Title: Pleurotus ostreatus Metalloprotease (PLEOSDRAFT_1092788)

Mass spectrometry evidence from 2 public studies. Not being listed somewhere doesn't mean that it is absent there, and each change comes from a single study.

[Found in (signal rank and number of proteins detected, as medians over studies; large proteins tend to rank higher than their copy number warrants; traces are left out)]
- cultured cells; #940 of 3900 (1 study)

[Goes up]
- xylose only vs glucose only as carbon source — Pleurotus ostreatus mycelium grown in submerged culture — 3x (n=2)
- 30% glucose/70% xylose vs glucose only as carbon source — Pleurotus ostreatus mycelium grown in submerged culture — 2.1x (n=2)